# atpD (ATP synthase subunit beta) in Mycobacterium tuberculosis [P9WPU5]

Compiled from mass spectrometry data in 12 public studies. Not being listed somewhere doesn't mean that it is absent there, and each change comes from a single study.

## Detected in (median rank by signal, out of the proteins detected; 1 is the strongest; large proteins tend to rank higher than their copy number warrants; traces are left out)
  cultured cells: rank 22 of 2000 (11 studies, middle half 11 to 31)

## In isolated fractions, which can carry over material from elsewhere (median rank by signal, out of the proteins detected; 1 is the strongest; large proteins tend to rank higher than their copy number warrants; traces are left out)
  cultured cells, culture medium: rank 78 of 760 (2 studies, 74 to 82)

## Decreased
  culture filtrate of Mycobacterium tuberculosis clinical isolate S169 cultures; acid stress pH 4.5 vs pH 6.5: 3.7× (n=3)